**Arabidopsis thaliana OHP1 (Light-harvesting complex-like protein OHP1, chloroplastic)**

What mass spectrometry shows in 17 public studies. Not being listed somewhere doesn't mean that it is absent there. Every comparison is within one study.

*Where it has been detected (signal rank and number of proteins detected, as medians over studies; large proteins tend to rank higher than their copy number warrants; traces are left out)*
whole plant [rank 1300 of 7300 (2 studies, 840 to 1800)]
rosette [rank 1600 of 4600 (2 studies, 1000 to 2200)]
leaf [rank 1700 of 3100 (3 studies, 890 to 1700)]
seedling [rank 2400 of 3700 (4 studies, 1400 to 3800)]
leaf epidermis (Arabidopsis thaliana with Fusarium graminearum) [rank 2500 of 3600 (1 study)]

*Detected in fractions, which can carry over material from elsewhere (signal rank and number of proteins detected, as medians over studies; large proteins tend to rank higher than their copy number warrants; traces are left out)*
shoot, thylakoids [rank 220 of 2600 (1 study)]
leaf, thylakoid membranes [rank 280 of 2000 (1 study)]
chloroplasts [rank 560 of 3700 (1 study)]

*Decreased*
ciaf1-1 mutant vs wild type Col-0 [leaves of mature rosette of Arabidopsis thaliana]: 1.4× (n=2)
nitrogen starvation vs control with nitrogen [Arabidopsis thaliana Col-0 plants]: quantified only in control (n=4)

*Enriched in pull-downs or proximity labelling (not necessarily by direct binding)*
SWP73B-YFP pull-down vs YFP-only control [anti-GFP pull-downs from three-week-old Arabidopsis thaliana plants]: 4.7× (n=6)